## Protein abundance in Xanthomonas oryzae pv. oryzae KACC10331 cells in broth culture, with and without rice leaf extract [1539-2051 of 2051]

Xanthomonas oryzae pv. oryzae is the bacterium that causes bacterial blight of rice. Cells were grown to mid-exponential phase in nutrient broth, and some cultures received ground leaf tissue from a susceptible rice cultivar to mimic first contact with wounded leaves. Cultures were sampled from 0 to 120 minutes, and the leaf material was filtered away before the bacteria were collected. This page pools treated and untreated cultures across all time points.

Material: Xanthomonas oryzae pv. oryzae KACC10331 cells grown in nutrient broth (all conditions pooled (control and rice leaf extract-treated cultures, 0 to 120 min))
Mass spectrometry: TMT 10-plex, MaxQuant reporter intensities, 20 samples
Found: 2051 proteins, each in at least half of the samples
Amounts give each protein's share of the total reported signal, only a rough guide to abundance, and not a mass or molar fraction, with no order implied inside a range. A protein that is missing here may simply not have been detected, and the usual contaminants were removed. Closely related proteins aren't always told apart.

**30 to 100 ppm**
bapA ABC transporter ATP-binding protein
cheD Probable chemoreceptor glutamine deamidase CheD
fliJ Flagellar FliJ protein
folA Dihydrofolate reductase
MarR HTH marR-type domain-containing protein
ndh Pyr_redox_2 domain-containing protein
XOO0569 DUF3106 domain-containing protein
XOO2192 DUF1244 domain-containing protein
XOO3426 Outer protein P
XOO4267 Putative NADH dehydrogenase/NAD(P)H nitroreductase XOO4267
xylP Transport protein

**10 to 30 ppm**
AbrB SpoVT-AbrB domain-containing protein
acr Acriflavin resistance protein
actII-3 MMPL domain-containing protein
ampR HTH lysR-type domain-containing protein
apaG Protein ApaG
AprE Subtilisin-like serine proteases
argE M20_dimer domain-containing protein
aroB 3-dehydroquinate synthase
aspH Asp_Arg_Hydrox domain-containing protein
atpE ATP synthase subunit c
atsE AtsE
avrB6 Avirulence protein
birA Bifunctional ligase/repressor BirA
bpt Aspartate/glutamate leucyltransferase
CadC OmpR/PhoB-type domain-containing protein
catA Cation transport protein
cheB1 Protein-glutamate methylesterase/protein-glutamine glutaminase 1
cheY Response regulatory domain-containing protein
coaD Phosphopantetheine adenylyltransferase
codA CMP/dCMP-type deaminase domain-containing protein
comM MCM domain-containing protein
corA Magnesium and cobalt transport protein
cox3 COX3 domain-containing protein
cvgSY Histidine kinase domain-containing protein
cydC ABC transporter ATP-binding protein
cysA Sulfate/thiosulfate import ATP-binding protein CysA
czcA Cation efflux system protein
dcd dCTP deaminase
deoD Probable S-methyl-5-thioinosine phosphorylase
DepA PHB_depo_C domain-containing protein
dhaA AB hydrolase-1 domain-containing protein
DinP UmuC domain-containing protein
ElaA N-acetyltransferase domain-containing protein
ElaC Lactamase_B domain-containing protein
FcbC 4HBT domain-containing protein
fdhD Sulfur carrier protein FdhD
fldY Transcriptional regulator
flgD Basal-body rod modification protein FlgD
flgL Flagellar protein
FlgN Collagen-binding surface adhesin SpaP (Antigen I/II family)
fliD Flagellar hook-associated protein 2
fliH FliH domain-containing protein
fliI AAA domain-containing protein
fliN Flagellar motor switch protein FliN
folC Mur_ligase_M domain-containing protein
folP Dihydropteroate synthase
frp Oxidored_FMN domain-containing protein
ftsW Probable peptidoglycan glycosyltransferase FtsW
GlgB Malto-oligosyltrehalose trehalohydrolase
gloA Lactoylglutathione lyase
gluQ Glutamyl-Q tRNA(Asp) synthetase
GpmB Fructose-2,6-bisphosphatase
gstA Glutathione S-transferase
gtrB Glyco_trans_2-like domain-containing protein
gumJ GumJ protein
hemA Glutamyl-tRNA reductase
hemK Release factor glutamine methyltransferase
HemN Heme chaperone HemW
hisH Imidazole glycerol phosphate synthase subunit HisH
hrpG HrpG
HslJ Heat shock protein
hutC HTH gntR-type domain-containing protein
hutI Imidazolonepropionase
infA Translation initiation factor IF-1
IscA Fe-S_biosyn domain-containing protein
kbl 2-amino-3-ketobutyrate coenzyme A ligase
Kch Ion_trans_2 domain-containing protein
kdkA 3-deoxy-D-manno-octulosonic acid kinase
kdpE Two-component system regulatory protein
kefC RCK N-terminal domain-containing protein
lhr2 Helicase-related protein
LigT 2-5 RNA ligase
lipA Lipoyl synthase
lipB Octanoyltransferase
lpxH UDP-2,3-diacylglucosamine hydrolase
MDN1 AAA ATPase containing von Willebrand factor type A (VWA) domain
MGS1 AAA domain-containing protein
mgtE Magnesium transporter MgtE
mmuM Hcy-binding domain-containing protein
moaE Molybdopterin-converting factor chain 2
motA MotA_ExbB domain-containing protein
mtnB Methylthioribulose-1-phosphate dehydratase
murB UDP-N-acetylenolpyruvoylglucosamine reductase
mviN Probable lipid II flippase MurJ
nadD Probable nicotinate-nucleotide adenylyltransferase
nifS Cysteine desulfurase
NosY ABC-type transport system involved in multi-copper enzyme maturation, permease component
nuoL NADH-ubiquinone oxidoreductase NQO12 subunit
ostB Trehalose 6-phosphate phosphatase
PcbC Fe2OG dioxygenase domain-containing protein
phaD Proton_antipo_M domain-containing protein
phbC AB hydrolase-1 domain-containing protein
PhnA Alkylphosphonate utilization operon protein PhnA
phoD PhoD_N domain-containing protein
phoR Histidine kinase domain-containing protein
pms Peptide methionine sulfoxide reductase MsrA
PotE Amino acid transporters
pqqB Coenzyme PQQ synthesis protein B
priA Primosomal protein N
PTC1 PPM-type phosphatase domain-containing protein
ptsN PTS EIIA type-2 domain-containing protein
PutP Na+/proline symporter
queE 7-carboxy-7-deazaguanine synthase
RarD Predicted permeases
recD RecBCD enzyme subunit RecD
recG ATP-dependent DNA helicase RecG
recR Recombination protein RecR
regS Histidine kinase domain-containing protein
RhaT Permeases of the drug/metabolite transporter (DMT) superfamily
RimI N-acetyltransferase domain-containing protein
rlmD 23S rRNA (uracil(1939)-C(5))-methyltransferase RlmD
rlmH Ribosomal RNA large subunit methyltransferase H
rnc Ribonuclease 3
rnhB Ribonuclease HII
rnpA Ribonuclease P protein component
rpfE Regulatory protein
rpfF RpfF
rpfN Porin
rpoH RNA polymerase sigma factor RpoH
rpsT Small ribosomal subunit protein bS20
rsmH Ribosomal RNA small subunit methyltransferase H
rsmI Ribosomal RNA small subunit methyltransferase I
ruvA Holliday junction branch migration complex subunit RuvA
sapC SapC protein
SciT Type VI secretion system-associated protein TagF
scrK PfkB domain-containing protein
sdhC Succinate dehydrogenase membrane anchor subunit
serA D-3-phosphoglycerate dehydrogenase
serC Phosphoserine aminotransferase
SixA Phosphohistidine phosphatase SixA
slyX Protein SlyX homolog
sodB Superoxide dismutase
SpoU SpoU_sub_bind domain-containing protein
Spy TPR_REGION domain-containing protein
sseA Thiosulfate sulfurtransferase
StbD Antitoxin
TatD Mg-dependent DNase
tcbD Dipeptide epimerase
tctE Two-component system sensor protein
thiD Phos_pyr_kin domain-containing protein
thiL Thiamine-monophosphate kinase
tlyC Hemolysin
truA tRNA pseudouridine synthase A
upp Uracil phosphoribosyltransferase
uptA Fumarylacetoacetate hydrolase
VapC PINc domain-containing protein
vioA Nucleotide sugar transaminase
vipA UDPG_MGDP_dh_C domain-containing protein
Wzb LMWPc domain-containing protein
xerC Tyrosine recombinase XerC
XOO0005 Predicted metal-dependent membrane protease
XOO0062 Protein sip-5
XOO0109 Inner membrane protein YedI
XOO0132 Uncharacterized protein
XOO0166 ATP-dependent RNA helicase
XOO0167 RNase_H_2 domain-containing protein
XOO0174 Lipoprotein
XOO0217 OMP_b-brl domain-containing protein
XOO0238 DUF4380 domain-containing protein
XOO0245 UPF0502 protein XOO0245
XOO0313 DDE_Tnp_IS1595 domain-containing protein
XOO0335 GH115_C domain-containing protein
XOO0343 Type III secretion system effector protein
XOO0384 Metal/formaldehyde-sensitive transcriptional repressor
XOO0392 JmjC domain-containing protein
XOO0422 Outer membrane protein/protective antigen OMA87
XOO0425 DUF1800 domain-containing protein
XOO0473 Integral membrane protein
XOO0593 bPH_2 domain-containing protein
XOO0667 LigB domain-containing protein
XOO0803 ABC_trans_aux domain-containing protein
XOO0807 Threonine/serine exporter family protein
XOO0862 APH domain-containing protein
XOO0890 Uncharacterized protein
XOO0966 Predicted membrane protein
XOO0986 Peptidase S1 domain-containing protein
XOO0989 DDE_Tnp_IS1595 domain-containing protein
XOO1055 Uncharacterized protein
XOO1077 Cellulase S
XOO1125 TPR_REGION domain-containing protein
XOO1141 dITP/XTP pyrophosphatase
XOO1155 Uncharacterized protein
XOO1261 Peptide ABC transporter permease
XOO1293 DUF3108 domain-containing protein
XOO1310 Uncharacterized protein
XOO1378 Putative transposase
XOO1382 Tetratricopeptide repeat family
XOO1417 Ala_racemase_N domain-containing protein
XOO1425 UPF0301 protein XOO1425
XOO1426 Putative pre-16S rRNA nuclease
XOO1448 Pirin
XOO1452 T6SS Phospholipase effector Tle1-like catalytic domain-containing protein
XOO1512 Cytochrome c
XOO1515 Uncharacterized protein
XOO1587 Sulfatase domain-containing protein
XOO1606 DUF4432 family protein
XOO1675 Transposase
XOO1719 DUF4123 domain-containing protein
XOO1732 Secreted protein
XOO1737 Uncharacterized protein
XOO1742 Peptidase_M22 domain-containing protein
XOO1786 Ribosomal RNA small subunit methyltransferase E
XOO1824 YceI domain-containing protein
XOO1836 Uncharacterized protein
XOO1933 DUF502 domain-containing protein
XOO1954 Predicted membrane protein
XOO2024 Polyketide_cyc domain-containing protein
XOO2276 Hypothetical 125K protein
XOO2420 Uncharacterized protein
XOO2435 Inorganic polyphosphate/ATP-NAD kinase
XOO2446 DUF1684 domain-containing protein
XOO2509 N6-adenine-specific methylase
XOO2565 Flagellar protein FlgN
XOO2585 PilZ_2 domain-containing protein
XOO2706 Lysine 2,3-aminomutase
XOO2707 Lysine 2,3-aminomutase
XOO2708 GGDEF family protein
XOO2723 YaeQ family protein
XOO2724 Predicted flavoproteins
XOO2816 DUF4123 domain-containing protein
XOO2921 Ferredoxin
XOO2954 Predicted membrane protein
XOO2978 Pyrid_ox_like domain-containing protein
XOO3040 FHA domain-containing protein
XOO3060 Uncharacterized protein
XOO3061 ISXo2 transposase
XOO3078 Rhodanese domain-containing protein
XOO3079 Transmembrane protein
XOO3207 Glutaredoxin
XOO3283 DNA_binding_1 domain-containing protein
XOO3428 Secreted protein
XOO3454 Uncharacterized protein
XOO3485 DotU domain-containing protein
XOO3611 PPK2 domain-containing protein
XOO3616 Flavodoxin-like domain-containing protein
XOO3766 Oxidoreductase
XOO3802 DUF3228 family protein
XOO3820 DUF721 domain-containing protein
XOO3839 UPF0102 protein XOO3839
XOO3868 Metal/formaldehyde-sensitive transcriptional repressor
XOO3940 Uncharacterized protein
XOO4033 Type III secretion system effector protein
XOO4071 4-hydroxyphenylpyruvate dioxygenase
XOO4093 Uncharacterized protein
XOO4134 Thioredoxin domain-containing protein
XOO4162 Flavin_Reduct domain-containing protein
XOO4194 YiiD_C domain-containing protein
XOO4195 Secreted protein
XOO4208 DUF4156 domain-containing protein
XOO4268 Predicted nucleoside-diphosphate-sugar epimerase
XOO4287 Type III secretion system effector protein
XOO4327 Uncharacterized protein
XOO4329 NmrA domain-containing protein
XOO4391 Type III effector protein XopR
XOO4405 Transmembrane protein
XOO4414 Predicted metal-dependent hydrolase
XOO4426 Secreted protein
XOO4506 HTH cro/C1-type domain-containing protein
XOO4509 Sulfatase-modifying factor enzyme-like domain-containing protein
XOO4527 Oxidoreductase
XOO4594 Uncharacterized protein conserved in bacteria
XOO4779 Tail fiber assembly protein
XOO4849 Uncharacterized protein
XOO4880 Prevent-host-death protein
XOO4890 Putative membrane protein
XOO4944 Imm52 domain-containing protein
xseB Exodeoxyribonuclease 7 small subunit
xylR Xylose repressor-like protein
yapH Autotransporter domain-containing protein
yceE MFS domain-containing protein
ydgJ Oxidoreductase
yggB Small conductance mechanosensitive ion channel
yhhT Transport protein
yjcE Na_H_Exchanger domain-containing protein
yliI GSDH domain-containing protein
ylmA ABC transporter domain-containing protein
yneN Thioredoxin domain-containing protein
yodB Ni_hydr_CYTB domain-containing protein
yrbF ABC transporter domain-containing protein

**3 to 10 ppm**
aat Leucyl/phenylalanyl-tRNA--protein transferase
ahyR HTH luxR-type domain-containing protein
AmpD N-acetylmuramoyl-L-alanine amidase domain-containing protein
bedB Rieske domain-containing protein
bioH Pimeloyl-[acyl-carrier protein] methyl ester esterase
bla Beta-lactamase domain-containing protein
BolA BolA family transcriptional regulator
cobB NAD-dependent protein deacetylase
ctaD Cytochrome c oxidase subunit 1
cutA Periplasmic divalent cation tolerance protein
D Phage-related tail protein
dsbB Disulfide bond formation protein B
dusA tRNA-dihydrouridine(20/20a) synthase
flgJ LYZ2 domain-containing protein
folB 7,8-dihydroneopterin aldolase
folK HPPK domain-containing protein
gfo GFO_IDH_MocA domain-containing protein
glbN Cyanoglobin
glgA Glycogen synthase
glxK Glycerate kinase
gpo Glutathione peroxidase
gumE GumE protein
gumF Acyl_transf_3 domain-containing protein
gvpU Gas vesicle protein
hemL Glutamate-1-semialdehyde 2,1-aminomutase
HemO Heme oxygenase
HipB HTH cro/C1-type domain-containing protein
holC DNA polymerase III holoenzyme chi subunit
hpaF HpaF protein
hrpB3 Lipoprotein
hrpD5 HrpD5
hutG Formylglutamate amidohydrolase
ilvG Acetolactate synthase
ipsJ IpsJ protein
ispB Octaprenyl-diphosphate synthase
kdgK PfkB domain-containing protein
kdgR Transcriptional regulator
kdpB Potassium-transporting ATPase ATP-binding subunit
kgtP MFS domain-containing protein
lpxK Tetraacyldisaccharide 4'-kinase
MauG Cytochrome c peroxidase
metE Meth_synt_2 domain-containing protein
MiaA Adenylate dimethylallyltransferase
mobA Molybdenum cofactor guanylyltransferase
murD2 UDP-N-acetylmuramoyl-L-alanine--L-glutamate ligase
mutM Formamidopyrimidine-DNA glycosylase
nagZ Beta-hexosaminidase
NfnB Nitroreductase domain-containing protein
nodV Histidine kinase domain-containing protein
nuoK NADH-quinone oxidoreductase subunit K
panD Aspartate 1-decarboxylase
pcaQ HTH lysR-type domain-containing protein
pdxJ Pyridoxine 5'-phosphate synthase
pilV Pre-pilin leader sequence
pilZ PilZ domain-containing protein
pitA Phosphate transporter
pqqE PqqA peptide cyclase
pru SCPU domain-containing protein
pstC Phosphate transport system permease protein
pth Peptidyl-tRNA hydrolase
pthX Pathogenicity-related protein
ptr MFS transporter
rbfA Ribosome-binding factor A
rimM Ribosome maturation factor RimM
RluA PseudoU_synth_2 domain-containing protein
rpmI Large ribosomal subunit protein bL35
rppH RNA pyrophosphohydrolase
rsmG Ribosomal RNA small subunit methyltransferase G
rtxA RtxA
spoIIAA STAS domain-containing protein
thyA Thymidylate synthase
truD tRNA pseudouridine synthase D
ttcA tRNA-cytidine(32) 2-sulfurtransferase
ung Uracil-DNA glycosylase
uxaC Uronate isomerase
virA Histidine kinase domain-containing protein
wxoD Acyl_transf_3 domain-containing protein
XOO0074 Type III effector protein XopF1
XOO0097 Uncharacterized protein
XOO0103 HPF/RaiA family ribosome-associated protein
XOO0130 FAD-binding protein
XOO0162 SymE_toxin domain-containing protein
XOO0226 DUF2875 domain-containing protein
XOO0258 Uncharacterized protein
XOO0471 Uncharacterized protein
XOO0632 Uncharacterized protein
XOO0663 Glyco_trans_2-like domain-containing protein
XOO0674 Putative transposase
XOO0721 Secreted protein
XOO0765 TfoX_C domain-containing protein
XOO0768 Phasin domain-containing protein
XOO0863 Glyco_trans_2-like domain-containing protein
XOO0877 Predicted metal-binding, possibly nucleic acid-binding protein
XOO1115 Sensor histidine kinase
XOO1129 5-formyltetrahydrofolate cyclo-ligase
XOO1138 PilZ domain-containing protein
XOO1213 Serine/threonine protein kinase
XOO1246 DUF2170 family protein
XOO1303 APH domain-containing protein
XOO1411 Lipoprotein
XOO1777 Transposase
XOO1860 CYTH domain-containing protein
XOO1950 DUF772 domain-containing protein
XOO2182 LapA_dom domain-containing protein
XOO2213 DUF1249 domain-containing protein
XOO2348 Uncharacterized protein
XOO2401 Acyl_transf_3 domain-containing protein
XOO2442 N-acetyltransferase domain-containing protein
XOO2541 DUF190 domain-containing protein
XOO2679 SufE domain-containing protein
XOO2714 Barstar domain-containing protein
XOO2734 Predicted ATPase or kinase
XOO2756 DUF3301 domain-containing protein
XOO2839 Transporter
XOO2933 Pirin-related protein
XOO2952 Xcc1710-like domain-containing protein
XOO2973 DUF218 domain-containing protein
XOO3039 OmpA-like domain-containing protein
XOO3081 Predicted flavoproteins
XOO3145 Probable Fe(2+)-trafficking protein
XOO3163 HTH_33 domain-containing protein
XOO3263 Thioredoxin domain-containing protein
XOO3417 Predicted membrane protein
XOO3467 DUF6708 domain-containing protein
XOO3473 Uncharacterized protein conserved in bacteria
XOO3489 Chitinase
XOO3663 Alkyl hydroperoxide reductase AhpD
XOO3754 TPM_phosphatase domain-containing protein
XOO3801 Sulfotransferase family protein
XOO3835 NRDE family protein
XOO4097 Transmembrane protein
XOO4139 Uncharacterized protein
XOO4220 HD-GYP domain-containing protein
XOO4313 Putative inner membrane protein
XOO4390 CobW C-terminal domain-containing protein
XOO4439 Uncharacterized protein
XOO4551 GFA domain-containing protein
XOO4719 Uncharacterized protein
XOO4763 Uncharacterized protein
XOO4854 Uncharacterized protein
XOO4856 Secreted protein
xsa Xylosidase arabinosidase
yadH Transport permease protein
yadQ Chloride channel
yaeE ABC transmembrane type-1 domain-containing protein
ybhD HTH lysR-type domain-containing protein
ydiU Protein nucleotidyltransferase YdiU
yjbJ SLT domain-containing protein
yybA HTH marR-type domain-containing protein

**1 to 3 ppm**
aas PlsC domain-containing protein
catD AB hydrolase-1 domain-containing protein
cbbZ Phosphoglycolate phosphatase
ccmE1 Cytochrome c-type biogenesis protein CcmE 1
dgoA 4-hydroxy-2-oxoglutarate aldolase/2-deydro-3-deoxyphosphogluconate aldolase
dgoK 2-oxo-3-deoxygalactonate kinase
ERG9 Phytoene/squalene synthetase
erpA Iron-sulfur cluster insertion protein ErpA
feoA FeoA domain-containing protein
flgH Flagellar L-ring protein
flhB Flagellar biosynthetic protein FlhB
ispA Geranyltranstransferase farnesyl-diphosphate synthase
kdtA 3-deoxy-D-manno-octulosonic acid transferase
kefB Transport protein
metX Serine O-succinyltransferase
mtgA Biosynthetic peptidoglycan transglycosylase
nodW Nodulation protein
nuoA NADH-quinone oxidoreductase subunit A
ordL DAO domain-containing protein
pcaD AB hydrolase-1 domain-containing protein
phaC PhaC protein
phnW 2-aminoethylphosphonate--pyruvate transaminase
pmrB MFS domain-containing protein
ptps 6-pyruvoyl tetrahydrobiopterin synthase
recF DNA replication and repair protein RecF
tctD Two-component system regulatory protein
vapI HTH cro/C1-type domain-containing protein
XOO0654 Uncharacterized protein
XOO0689 MliC domain-containing protein
XOO0691 Secreted protein
XOO0760 Uncharacterized protein
XOO0858 Predicted glycosyltransferases
XOO0965 Lon N-terminal domain-containing protein
XOO0968 DDE_Tnp_1 domain-containing protein
XOO1070 DUF58 domain-containing protein
XOO1617 Copper chaperone PCu(A)C
XOO1701 Uncharacterized protein
XOO2063 HTH gntR-type domain-containing protein
XOO2142 Nudix hydrolase domain-containing protein
XOO2159 Glutamine cyclotransferase
XOO2191 DUF772 domain-containing protein
XOO2254 TrpR-related protein YerC/YecD
XOO2347 N-acetyltransferase domain-containing protein
XOO2595 PglD_N domain-containing protein
XOO2722 UPF0178 protein XOO2722
XOO3456 Nucleotidyltransferase
XOO3864 Uncharacterized protein
XOO4024 Uncharacterized protein
XOO4094 Hydrolase haloacid delahogenase-like family
XOO4095 EF-hand domain-containing protein
XOO4312 Predicted 3-hydroxylacyl-(Acyl carrier protein) dehydratase
XOO4495 Hydrolase_4 domain-containing protein
XOO4499 YceI domain-containing protein
XOO4917 Uncharacterized protein
ydgM Ion-translocating oxidoreductase complex subunit B

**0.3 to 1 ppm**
az1 Azurin
FimC PapD_N domain-containing protein
ftsL Cell division protein FtsL
nuoH NADH-quinone oxidoreductase subunit H
PhnP Lactamase_B domain-containing protein
rbn Ribonuclease BN
ubiA 4-hydroxybenzoate octaprenyltransferase
virK VirK protein
XOO0061 Phage holin family protein
XOO0187 IS1478 transposase
XOO2382 Putative transposase
XOO2746 Uncharacterized protein
XOO3529 N-acetyltransferase domain-containing protein
XOO3812 DUF4124 domain-containing protein

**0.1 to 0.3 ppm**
XOO1410 DUF1439 domain-containing protein
XOO2667 YCII domain-containing protein
XOO2898 Uncharacterized protein
XOO3406 Uncharacterized protein
XOO4888 Uncharacterized protein